== Colon metabolites after Citrobacter rodentium infection in wild-type mice ==

Wild-type C57BL/6 mice were infected by oral gavage with Citrobacter rodentium, a natural mouse pathogen that attaches to the colonic epithelium and causes colitis, and colons were collected 14 days later. Uninfected controls received sterile broth. Colon pieces were profiled with a targeted polar metabolite panel.

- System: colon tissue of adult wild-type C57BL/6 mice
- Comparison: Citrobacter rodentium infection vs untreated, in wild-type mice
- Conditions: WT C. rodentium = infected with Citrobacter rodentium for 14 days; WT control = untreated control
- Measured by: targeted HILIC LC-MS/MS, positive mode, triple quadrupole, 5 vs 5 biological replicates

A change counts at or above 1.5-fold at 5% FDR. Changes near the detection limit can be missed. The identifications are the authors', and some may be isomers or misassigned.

Of 39 compounds tested, 2 were higher and none lower in “WT C. rodentium” than in “WT control”.

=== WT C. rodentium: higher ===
Molecule,Fold,Replicates agreeing,q
Citrulline,1.8x,5/5,0.03

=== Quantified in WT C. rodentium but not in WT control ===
Name,Replicates detected
Histamine,4/5

Citrulline rises and histamine is detected only in infected colon, in keeping with inflammation and the arrival of immune cells such as mast cells. Histamine gives a weak signal here, so whether it is detected may partly reflect the detection limit.